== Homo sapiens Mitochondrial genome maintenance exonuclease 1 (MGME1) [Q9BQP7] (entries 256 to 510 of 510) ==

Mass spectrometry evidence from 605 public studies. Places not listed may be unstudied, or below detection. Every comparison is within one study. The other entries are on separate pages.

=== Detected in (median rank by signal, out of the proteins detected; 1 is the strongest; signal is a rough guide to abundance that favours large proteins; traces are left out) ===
Jurkat cells | no. 3800 of 7500 (8 studies, middle half 3600 to 4000)
LS174T cells | no. 3400 of 6000 (1 study)
enteroids | no. 3500 of 6300 (1 study)
PNT1A cells | no. 3200 of 5300 (1 study)
OKF6/TERT1 cells | no. 2900 of 4100 (1 study)
iPSC-derived cardiomyocytes | no. 3500 of 6400 (4 studies, 2400 to 4200)
iPSC-derived macrophages | no. 3800 of 7200 (2 studies, 3700 to 3900)
LM3 cells | no. 3200 of 5300 (1 study)
cultured cancer cells | no. 4100 of 8300 (1 study)
CD4+ CAR-T cells | no. 3200 of 5100 (1 study)
embryoid bodies | no. 3800 of 7200 (1 study)
transplanted colon organoids | no. 3700 of 6700 (1 study)
naive pluripotent stem cells | no. 3000 of 4300 (1 study)
HFFF2 cells (Homo sapiens with Human betaherpesvirus 5) | no. 3700 of 6800 (1 study)
HCCLM3 cells | no. 3500 of 5800 (1 study)
RPE-1 cells | no. 3100 of 4600 (1 study)
ARPE-19 cells | no. 4100 of 8300 (1 study)
acute myeloid leukemia cells | no. 3000 of 4300 (1 study)
KBM-7 cells | no. 4000 of 7500 (1 study)
A549 cells (Homo sapiens with Severe acute respiratory syndrome coronavirus 2) | no. 3100 of 4500 (3 studies, 2500 to 3100)
RS4;11 cells | no. 3500 of 5800 (1 study)
SIG-M5 cells | no. 3500 of 5800 (1 study)
1BR3-hTERT cells | no. 3900 of 7400 (1 study)
ME-1 cells | no. 3500 of 5800 (1 study)
urothelial cells | no. 4000 of 7500 (1 study)
bone marrow mesenchymal stem cells | no. 3900 of 7100 (1 study)
urothelial cells (Homo sapiens with BK polyomavirus) | no. 4000 of 7500 (1 study)
EBC-1 cells | no. 3900 of 7100 (1 study)
SKOV3-IP1 cells | no. 3700 of 6300 (1 study)
MEG-01 cells | no. 4000 of 7300 (2 studies, 3900 to 4000)
BLM cells | no. 4100 of 7700 (1 study)
HEK293 Flp-In cells | no. 4300 of 8400 (1 study)
PL-21 cells | no. 3500 of 5700 (1 study)
SNU-C5 cells (Homo sapiens with Escherichia coli) | no. 4500 of 9100 (1 study)
LP-1 cells | no. 4200 of 8100 (1 study)
DU145 cells | no. 3700 of 6200 (2 studies, 3300 to 4100)
GP2d cells | no. 3700 of 6200 (1 study)
A549-ACE2 cells (Homo sapiens with Severe acute respiratory syndrome-related coronavirus) | no. 3600 of 5700 (1 study)
trophectoderm-like cells | no. 4400 of 8600 (1 study)
SNU-C5 cells | no. 4200 of 8000 (1 study)
MM.1S cells | no. 4000 of 7000 (3 studies, 3100 to 4100)
PLB-985 cells | no. 3700 of 5900 (1 study)
Calu-3 cells | no. 4100 of 7400 (1 study)
NCI-H1975 cells | no. 4300 of 7900 (1 study)
HFFF-TERT fibroblasts (Homo sapiens with human cytomegalovirus) | no. 3700 of 5800 (1 study)
kidney tubulointerstitium | no. 4000 of 6800 (1 study)
UT-7 cells | no. 3700 of 5900 (1 study)
EGI-1 cells | no. 3700 of 5800 (1 study)
dermal fibroblasts | no. 3900 of 6400 (3 studies, 3900 to 5900)
osteoblasts | no. 4100 of 7100 (1 study)
iPSC-derived microglia | no. 4100 of 6700 (2 studies, 3700 to 4400)
AMO-1 cells | no. 3600 of 5300 (1 study)
MV4-11 cells | no. 4200 of 7000 (4 studies, 3800 to 5000)
astrocytes (Homo sapiens with Human immunodeficiency virus 1 with Severe acute respiratory syndrome coronavirus 2) | no. 3700 of 5600 (1 study)
hTERT RPE-1 cells | no. 4400 of 7800 (2 studies, 3600 to 5200)
NCI-H929 cells | no. 4600 of 8500 (1 study)
SD-1 cells | no. 3800 of 5700 (1 study)
jejunal enteroids | no. 4100 of 6700 (1 study)
astrocytes (Homo sapiens with Severe acute respiratory syndrome coronavirus 2) | no. 3800 of 5600 (1 study)
colon goblet cells | no. 4200 of 6800 (1 study)
astrocytes | no. 3800 of 5600 (1 study)
iPSC-derived retinal pigment epithelium | no. 4400 of 7600 (1 study)
SCaBER cells | no. 3700 of 5400 (1 study)
CD34+ hematopoietic stem/progenitor cells | no. 4300 of 7000 (1 study)
fibroblasts (Homo sapiens with Murine respirovirus) | no. 4400 of 7300 (1 study)
Calu-3 cells (Homo sapiens with Severe acute respiratory syndrome coronavirus 2) | no. 4400 of 7400 (2 studies, 4300 to 4600)
HMy2.C1R cells | no. 4500 of 7700 (1 study)
KG-1 cells | no. 4000 of 6000 (1 study)
DKFZ-BT40 cells | no. 3900 of 5600 (1 study)
NCI-H1568 cells | no. 4400 of 7200 (1 study)
KG-1a cells | no. 4000 of 6000 (1 study)
iPSC-derived dopaminergic neurons | no. 4900 of 8800 (1 study)
H1299 cells | no. 4500 of 7500 (2 studies, 4100 to 5000)
CD8+ CAR-T cells | no. 4200 of 6400 (1 study)
LPS141 cells | no. 4300 of 6600 (1 study)
SET-2 cells | no. 4100 of 5900 (1 study)
induced neurons | no. 4600 of 7600 (3 studies, 4500 to 6300)
differentiated neural progenitor cells | no. 4100 of 5900 (1 study)
renal proximal tubular epithelial cells (Homo sapiens with BK polyomavirus) | no. 4700 of 7500 (1 study)
HFFF-TERT fibroblasts (Homo sapiens with Human betaherpesvirus 5) | no. 4800 of 7800 (1 study)
jejunal enterocytes | no. 4300 of 6200 (1 study)
cholangiocytes | no. 4700 of 7500 (1 study)
HFFF2 cells | no. 4500 of 6700 (1 study)
umbilical vein endothelial cells | no. 4500 of 6700 (1 study)
colorectal tumor | no. 5500 of 10000 (1 study)
medulloblastoma | no. 4700 of 7200 (1 study)
foreskin fibroblasts | no. 4700 of 7200 (1 study)
ovarian tumor | no. 5000 of 8100 (2 studies, 4200 to 5800)
renal proximal tubular epithelial cells | no. 4800 of 7500 (1 study)
brain endothelial cells | no. 5200 of 8500 (1 study)
cerebral organoids | no. 4600 of 6800 (3 studies, 3300 to 4800)
melanoma cells | no. 4900 of 7400 (1 study)
iPSC-derived neural cells | no. 5300 of 8300 (1 study)
valve interstitial cells | no. 5100 of 7600 (1 study)
NCI-H2030 cells | no. 5200 of 7900 (1 study)
hESC-derived organoids | no. 5000 of 7200 (1 study)
lung | no. 5500 of 8800 (3 studies, 3100 to 7000)
OPM-2 cells | no. 5500 of 8100 (1 study)
aortic endothelial cells | no. 5700 of 8600 (1 study)
endothelial colony forming cells | no. 5600 of 8300 (1 study)
kidney endothelial cells | no. 5700 of 8500 (1 study)
lentoid bodies | no. 5800 of 8700 (1 study)
HUVEC | no. 5700 of 8500 (3 studies, 4200 to 5800)
lung endothelial cells | no. 5800 of 8500 (1 study)
liver endothelial cells | no. 5800 of 8400 (1 study)

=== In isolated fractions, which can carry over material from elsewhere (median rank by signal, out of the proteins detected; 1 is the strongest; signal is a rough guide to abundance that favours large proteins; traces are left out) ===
HEK293T cells, mitochondria | no. 320 of 2800 (3 studies, 280 to 400)
HCT116 cells, mitochondria | no. 230 of 1000 (1 study)
SH-SY5Y cells, mitochondria | no. 470 of 3000 (1 study)
U2OS cells, mitochondria | no. 440 of 2100 (1 study)
U2OS cells, mitochondria-enriched membranes | no. 750 of 3900 (1 study)
HEK293 cells, nucleoplasm | no. 810 of 4000 (1 study)
K562 cells, mitochondria | no. 780 of 3100 (1 study)
PC-3 cells, membranes | no. 1000 of 4600 (1 study)
U2OS cells, mitochondrial membranes | no. 910 of 3600 (1 study)
HAP1 cells, mitochondria | no. 800 of 2700 (1 study)
HEK293 cells, mitochondria | no. 880 of 3100 (6 studies, 140 to 1600)
LAPC-4 cells, extracellular vesicles | no. 1400 of 5600 (1 study)
fibroblasts, organelles | no. 1700 of 6700 (1 study)
fibroblasts, organelles (Homo sapiens with Murine respirovirus) | no. 1900 of 6700 (1 study)

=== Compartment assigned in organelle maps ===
mitochondrion | U2OS cells, NCI-H1975 cells, NCI-H2009 cells, Flp-In 293 cells, MRC-5 cells, fibroblasts, HEK293 cells, iNeurons, CFBE41o- cells, A549 cells
mitochondrial matrix | HEK293 cells, HCC827 cells, MCF7 cells, NCI-H322 cells, U251 cells

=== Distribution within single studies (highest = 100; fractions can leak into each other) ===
biliary tract cancer cell lines 100, thyroid cancer cells 100, autonomic ganglia cancer cell lines 93, endometrium cancer cell lines 84, down to haematopoietic and lymphoid cancer cell lines 42
induced pluripotent stem cells 100, embryoid bodies 82, foreskin fibroblasts 53
embryonic stem cells 100, embryoid bodies 73, foreskin fibroblasts 50
HL-60 cells 100, RS4;11 cells 64, ME-1 cells 64, SIG-M5 cells 62, down to Mono-Mac-6 cells 17
SK-MEL-3 cells 100, SH-4 cells 60, RPMI-7951 cells 50, A375 cells 49, down to SK-MEL-1 cells 23
KYSE-270 cells 100, SU.86.86 cells 98, TT cells 36, COR-L24 cells 24
induced pluripotent stem cells 100, HUVEC 14, iPSC-derived endothelial cells 9
CAL-33 cells 100, HEK293T cells 94, SK-N-AS cells 61, Jurkat cells 45
HCT116 cells 100, U2OS cells 77, HEK293T cells 69, RPE1 cells 45
HuH-6 cells 100, HepG2 cells 62, PH5CH hepatocytes 38, Huh7 cells 34, down to SNU-387 cells 7
K562 cells 100, MCF7 cells 92, SK-MEL-2 cells 76, SK-MEL-147 cells 75, down to NCI-H2030 cells 28
AsPC-1 cells 100, Panc 10.05 cells 66, HPAC cells 52, MIA PaCa-2 cells 42, down to SW1990 cells 33
Huh-6 cells 100, HepG2 cells 62, PH5CH cells 38, PH5CM-LTb1 cells 35, down to SNU-387 cells 7
fractions of HEK293T cells: whole 100, microsomes 26, REEP5-positive ER membrane vesicles 18
fractions of HEK293T cells: whole 100, SEC61b-positive ER membrane vesicles 49, microsomes 20
fractions of MDA-MB-231 cells: motile vesicles 100, blebbisomes 42, large extracellular vesicles 17, small extracellular vesicles 7

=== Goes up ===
human A1847 ovarian cancer cells | dBET6-resistant vs parental | quantified only in dBET6-resistant (n=4)
human A1847 ovarian cancer cells | thalidomide-degrader-resistant vs parental | quantified only in Thal-resistant (n=4)
primary B cells isolated from human peripheral blood and cultured | EBV infection (4 days) vs uninfected | 1.7x (n=3)
primary B cells isolated from human peripheral blood and cultured | EBV infection (7 days) vs uninfected | 1.6x (n=3)
cultured human cells | STM METTL3 inhibitor vs DMSO | 1.3x (n=4)
laser-microdissected epithelial cells from human fallopian tube lesions and high-grade serous carcinoma | invasive carcinoma vs FOXJ1-negative epithelium | 2.1x (n=6)
human HEK293 cells | MRPS27 knockout vs wild type | 1.6x (n=4)
human HEK293 wild-type cells | hypoxia (1% O2, 1 week) vs normoxia (21% O2) | 2.1x (n=3)
human hematopoietic stem cells cultured ex vivo | day 11 vs day 7 of culture | 2.5x (n=4)
human HFF-1 foreskin fibroblasts | HCMV infection (48 h) vs mock, in wild-type cells | 2.1x (n=4)
human HMC3 microglial cells | narciclasine (24 h) vs DMSO | 1.7x (n=3)
human HMC3 microglial cells | Torin2 (24 h) vs DMSO | 2.3x (n=3)
human hTERT-RPE-1 cells synchronised with palbociclib | 15 h (M/early G1) vs 0 h after release from palbociclib arrest | 1.4x (n=2)
human induced pluripotent stem cells 201B7 vs human dermal fibroblasts HDF1388 in culture | iPSC 201B7 vs parental dermal fibroblasts | 2.8x (n=3)
liver tissue from patients with hepatocellular carcinoma | hepatocellular carcinoma tumor vs adjacent non-tumor tissue | 2x (n=124)
early-stage non-small cell lung cancer tumours | squamous cell carcinoma vs adenocarcinoma | 1.3x (n=32)
early-stage non-small cell lung cancer tumours | large cell neuroendocrine carcinoma vs adenocarcinoma | 1.4x (n=10)
human MM.1S multiple myeloma cells | E14 (1 µM, 18 h) vs DMSO | 1.6x (n=4)
human PaTu-8902 pancreatic cancer cells | 500 nM brequinar (7 days) vs DMSO | 1.4x (n=3)
human SEM B-cell acute lymphoblastic leukemia cells carrying an auxin-inducible degron on CTCF | CTCF degradation by IAA (48 h) vs untreated | 1.5x (n=3)
human SH-SY5Y neuroblastoma cells | retinoic acid in 10% FBS for 6 days vs undifferentiated | 1.5x (n=3)
human SW620 colorectal cancer cells | oxaliplatin vs untreated, both with scramble siRNA | 7.2x (n=3)
human SW620 colorectal cancer cells | oxaliplatin vs untreated, both with OGT knockdown | 5.2x (n=3)
human SW620 colorectal adenocarcinoma cells vs human SW480 colorectal adenocarcinoma cells | SW620 vs SW480 cells | 1.5x (n=3)
PMA-differentiated human THP-1 macrophages | MVA infection (12 h) vs mock-infected (12 h) | 1.5x (n=2)
PMA-differentiated human THP-1 macrophages | heat-inactivated MVA (12 h) vs mock-infected (12 h) | 1.4x (n=2)
human U251 glioblastoma cells under continuous temozolomide treatment | temozolomide for 6 days vs untreated | 2.1x (n=5)
human U251 glioblastoma cells under continuous temozolomide treatment | temozolomide for 10 days vs untreated | 1.6x (n=5)
chromatin fraction of human U2OS cells | H2O2 (60 min) vs untreated | 1.6x (n=4)
human U937 promonocytic cells | DON vs untreated | 1.3x (n=3)

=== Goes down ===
human 1BR3-hTERT immortalized fibroblasts | 6 Gy irradiation (48 h) vs untreated, in PBRM1 knockout cells | 1.4x (n=2)
human ASC/TERT1 adipose-derived mesenchymal stem cells carrying a control shRNA vector | osteogenic induction for 14 days vs growth medium (day 0), control shRNA cells | 1.5x (n=3)
human cerebral organoids derived from stem cells | day 25 vs day 0 of differentiation | 1.5x (n=4)
human cerebral organoids derived from stem cells | day 43 vs day 0 of differentiation | 1.6x (n=4)
human cerebral organoids derived from stem cells | day 70 vs day 0 of differentiation | 1.9x (n=4)
human cerebral organoids derived from stem cells | day 120 vs day 0 of differentiation | 1.8x (n=4)
10-week cortical organoids differentiated from human induced pluripotent stem cells vs human induced pluripotent stem cells (UCLiOO017-A-1 line) | cortical organoids (IDMA medium) vs undifferentiated iPSCs | quantified only in iPSC (n=3)
cultured human cells | FBL knockdown vs scrambled control, 96 h | 1.3x (n=3)
human DU145 prostate cancer cells | GC7 vs untreated | 3.7x (n=3)
embryoid bodies differentiated from human HS980 embryonic stem cells vs human HS980 embryonic stem cells | embryoid body differentiation vs undifferentiated stem cells | 1.4x (n=3)
human HCC827 lung adenocarcinoma cells | gefitinib-resistant HCC827/GR vs parental HCC827 | 2.1x (n=3)
mitochondria isolated from human HEK293 cells | GTPBP8 knockout vs wild type | 1.6x (n=3)
human HEK293 cells | COX6B1 knockout vs wild type | 6.1x (n=3)
human HEK293 cells | ATP5F1B knockout vs wild type | 3.4x (n=3)
human HT-1080 fibrosarcoma cells | elesclomol with CuCl2 vs vehicle (DMSO) | 1.4x (n=3)
proliferative early-passage human IMR90 lung fibroblasts | Inflachromene (5 days) vs untreated | 2.1x (n=3)
proliferative early-passage human IMR90 lung fibroblasts | DMAG-17 (3 days) vs untreated | 1.6x (n=3)
proliferative early-passage human IMR90 lung fibroblasts | serum starvation (0.01% FBS, 1 day) vs complete medium | 2.3x (n=3)
proliferative early-passage human IMR90 lung fibroblasts | hydrogen peroxide (2 h, lysed 24 h later) vs untreated | 2.2x (n=3)
induced hepatocytes differentiated from human iPSCs in culture vs human induced pluripotent stem cells | induced hepatocytes vs iPSCs, both control | 2.9x (n=5)
human hiPSC-derived Ngn2-induced neurons vs human hiPSCs | Ngn2-induced neurons (18 days) vs hiPSCs | 5.9x (n=2)
H9 human embryonic stem cells differentiating into induced neurons by NGN2 induction | day 4 vs day 0 of neuronal differentiation | 1.9x (n=2)
H9 human embryonic stem cells differentiating into induced neurons by NGN2 induction | day 6 vs day 0 of neuronal differentiation | 2.2x (n=2)
H9 human embryonic stem cells differentiating into induced neurons by NGN2 induction | day 8 vs day 0 of neuronal differentiation | 2.4x (n=2)
H9 human embryonic stem cells differentiating into induced neurons by NGN2 induction | day 10 vs day 0 of neuronal differentiation | 2.6x (n=2)
H9 human embryonic stem cells differentiating into induced neurons by NGN2 induction | day 12 vs day 0 of neuronal differentiation | 3.1x (n=2)
human iPSC-derived cells carrying doxycycline-inducible NGN2, cultured feeder-free | day 7 of neuronal induction vs undifferentiated iPSCs | 2.8x (n=3)
human iPSC-derived cells carrying doxycycline-inducible NGN2, cultured feeder-free | day 14 of neuronal induction vs undifferentiated iPSCs | 2.4x (n=3)
human iPSC-derived cardiomyocytes | day 60 vs day 5 of maturation, wild type | 2.1x (n=3)
human iPSC-derived endothelial cells vs human induced pluripotent stem cells | iPSC-derived endothelial cells (day 21) vs undifferentiated iPSCs | 9.9x (n=3)
human KOLF2.1J iPSCs differentiated into neurons in culture | day 3 of neuronal differentiation vs undifferentiated iPSCs | 1.6x (n=5)
human KOLF2.1J iPSCs differentiated into neurons in culture | day 7 of neuronal differentiation vs undifferentiated iPSCs | 2.6x (n=5)
human KOLF2.1J iPSCs differentiated into neurons in culture | day 10 of neuronal differentiation vs undifferentiated iPSCs | 3.7x (n=5)
human KOLF2.1J iPSCs differentiated into neurons in culture | day 14 of neuronal differentiation vs undifferentiated iPSCs | 4.3x (n=5); this study has 2 more such comparisons
human NGN3-inducible iPSC-derived neurons (NGN3m line) differentiated in culture | day 5 vs day 0 of doxycycline-induced NGN3 differentiation | 1.5x (n=3)
human Ff-I01 iPSCs differentiated into hepatocyte-like cells in 2D culture | day 4 of differentiation vs day 0 iPSCs | 1.8x (n=2)
human Ff-I01 iPSCs differentiated into hepatocyte-like cells in 2D culture | day 7 of differentiation vs day 0 iPSCs | 1.7x (n=3)
human Ff-I01 iPSCs differentiated into hepatocyte-like cells in 2D culture | day 9 of differentiation vs day 0 iPSCs | 2.2x (n=3)
human Ff-I01 iPSCs differentiated into hepatocyte-like cells in 2D culture | day 11 of differentiation vs day 0 iPSCs | 2.9x (n=3); this study has 2 more such comparisons
human jejunal enteroids derived from adult stem cells | apical-out suspension culture vs Matrigel culture, both in differentiation medium for 6 days | 2.8x (n=4)
human K029A melanoma cells | chronic BRAF-inhibitor resistant vs parental, both DMSO-treated | 1.5x (n=3)
lysosomes isolated by Lyso-IP from human K562 CRISPRi cells (total lysosomal extract) | MYLIP knockdown vs non-targeting control | 1.3x (n=3)
immortalized human KM155C25 skeletal muscle satellite cells | differentiation day 1 (24 h) vs proliferating myoblasts (day -1) | 1.3x (n=3)
immortalized human KM155C25 skeletal muscle satellite cells | differentiation day 2 (48 h) vs proliferating myoblasts (day -1) | 1.7x (n=3)
immortalized human KM155C25 skeletal muscle satellite cells | differentiation day 3 (72 h) vs proliferating myoblasts (day -1) | 1.9x (n=3)
immortalized human KM155C25 skeletal muscle satellite cells | differentiation day 4 (96 h) vs proliferating myoblasts (day -1) | 1.9x (n=3)
human LNCaP cells grown in charcoal-stripped serum medium | 10 nM R1881 vs ethanol vehicle | 2.6x (n=3)
human MDA-MB-231 triple-negative breast cancer cells | TR-57 (150 nM, 48 h) vs DMSO vehicle | 3.3x (n=11)
3D neural stem cell spheroids derived from human SBAD2 iPSCs by neural induction vs human SBAD2 induced pluripotent stem cells | day 21 neural stem cells vs day 0 iPSCs | quantified only in hiPSC D0 (n=5)
human PC3 prostate cancer cells vs human RWPE-1 benign prostate epithelial cells | PC3 prostate cancer cells vs benign RWPE-1 cells, both in MEM | 2.8x (n=3)
human ReNcell neural stem cells differentiated into neurons | day 8 vs day 0 of neuronal induction, 2D culture | 1.9x (n=2)
human ReNcell neural stem cells differentiated into neurons | day 18 vs day 0 of neuronal induction, 2D culture | 1.8x (n=2)
human ReNcell neural stem cells differentiated into neurons | day 8 vs day 0 of neuronal induction, 3D culture | 1.3x (n=2)
human ReNcell neural stem cells differentiated into neurons | day 18 vs day 0 of neuronal induction, 3D culture | 1.6x (n=2)
human SH-SY5Y neuroblastoma cells | differentiated vs undifferentiated, wild type | 1.9x (n=3)
patient-derived SU-DIPGXIII diffuse midline glioma cells | FB23-2 (8 µM, 24 h) vs DMSO | quantified only in DMSO control (n=3)
intact dorsal forebrain-enriched telencephalic organoids grown from human H9 embryonic stem cells | day 90 vs day 60 | 1.4x (n=3)
human UM-Chor1 chordoma cells expressing Cas9 | TBXT-inhibiting DARPin D4 vs control DARPin E3_5, both with non-targeting sgRNA | 2x (n=3)
human UM-Chor1 chordoma cells expressing Cas9 | TBXT-inhibiting DARPin D4 vs control DARPin E3_5, both with IGFBP3 knockout | 1.5x (n=3)
human WI-38 fibroblast cells | aging vs control | 2.1x

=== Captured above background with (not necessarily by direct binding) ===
streptavidin BioID pull-downs from mitochondria isolated from human Flp-In T-REx 293 cells expressing TOP3A-BirA*-HA vs streptavidin BioID pull-downs from mitochondria isolated from human Flp-In T-REx 293 cells expressing COX8 presequence-BirA*-HA | TOP3A-BirA*-HA BioID vs COX8 presequence-BirA*-HA BioID | 5.2x (n=3)
antibody-guided proximity-labeling pull-downs from human HEK293T cells | anti-SSBP1 antibody vs control IgG | 11x (n=3)
streptavidin pull-downs of biotinylated proteins from human HEK293T cells | C-terminal BirA-PAX3-FOXO1 proximity labelling vs BirA alone | quantified only in C-BirA PAX3-FOXO1 (n=4)
streptavidin-bead pull-downs from human HEK293T cell lysate | nucleosome pull-down vs empty beads | quantified only in nucleosome (n=3)
streptavidin-bead pull-downs from human HEK293T cell lysate | chromatosome (unmodified H1.2) pull-down vs empty beads | quantified only in chromatosome unmodified (n=3)
lysates of interferon-treated, differentiated HBV-replicating HepG2H1.3 cells, pulled down with streptavidin beads | single-stranded DNA oligomer 033 pull-down vs beads only | 5.1x (n=4)
lysates of interferon-treated, differentiated HBV-replicating HepG2H1.3 cells, pulled down with streptavidin beads | single-stranded DNA oligomer 034 pull-down vs beads only | 10x (n=4)
lysates of interferon-treated, differentiated HBV-replicating HepG2H1.3 cells, pulled down with streptavidin beads | single-stranded DNA oligomer 035 pull-down vs beads only | 19x (n=4)
lysates of interferon-treated, differentiated HBV-replicating HepG2H1.3 cells, pulled down with streptavidin beads | double-stranded DNA oligomer 033 pull-down vs beads only | 140x (n=4)
lysates of interferon-treated, differentiated HBV-replicating HepG2H1.3 cells, pulled down with streptavidin beads | double-stranded DNA oligomer 034 pull-down vs beads only | 19x (n=4)
His6-tagged bait pull-downs on m-IMAC columns from human MCF-7 cell lysate | His6-Max pull-down vs His6-GFP control pull-down | 3.5x (n=3, technical repeats)

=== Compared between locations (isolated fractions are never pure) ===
Homo sapiens | embryonal carcinoma cells vs foreskin fibroblasts | quantified only in EC cells (n=3)
Homo sapiens CD4+ T cells | membrane/organelle fraction vs cytosol, resting cells | 5x higher (n=3)
Homo sapiens | embryonic stem cells vs foreskin fibroblasts | quantified only in hESCs (n=3)
Homo sapiens | fibroblasts vs iPSCs | 1.8x lower (n=3)
Homo sapiens | foreskin fibroblasts vs H9 embryonic stem cells | 1.6x lower (n=3)
Homo sapiens | foreskin fibroblasts vs HS980 embryonic stem cells | 2x lower (n=3)
Homo sapiens HEK293F cells | nuclear fraction vs cytoplasmic fraction | quantified only in cytoplasm input (n=4)
human HEK293T cells expressing cleavable epitope-tagged REEP5 | microsomes vs cell lysate | 3.9x lower (n=3)
human HEK293T cells expressing cleavable epitope-tagged SEC61b | microsomes vs cell lysate | 5.1x lower (n=3)
Homo sapiens | HepG2 cells vs PH5CH hepatocytes | 1.6x higher (n=3)
Homo sapiens | HUVECs vs iPSCs | 7.1x lower (n=3)
Homo sapiens | hiPS cells vs HEK293 cells, both carrying inducible KRAB-dCas9 | 1.8x higher (n=3)
extracellular vesicles from human MDA-MB-231 breast cancer cells | MoVes vs small EVs | 15x higher (n=3)

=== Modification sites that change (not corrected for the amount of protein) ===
S343 phosphorylation (Q9BQP7): human A549-ACE2 cells | SARS-CoV-2 infection (24 h) vs mock | 2x higher (n=3)
S343 phosphorylation (Q9BQP7): human MCF7 breast cancer cells | tamoxifen-resistant (TAMR) vs parental, both serum-starved and unstimulated | 4.3x higher (n=3)
S343 phosphorylation (Q9BQP7): human pancreatic ductal adenocarcinoma cells | copanlisib plus subasumstat (24 h) vs vehicle control (24 h) | 1.7x higher (n=3)
Y342 phosphotyrosine (Q9BQP7): washed blood platelets from healthy adult volunteers | CRP-XL (10 µg/ml, 5 min) vs resting | 2.2x lower (n=5)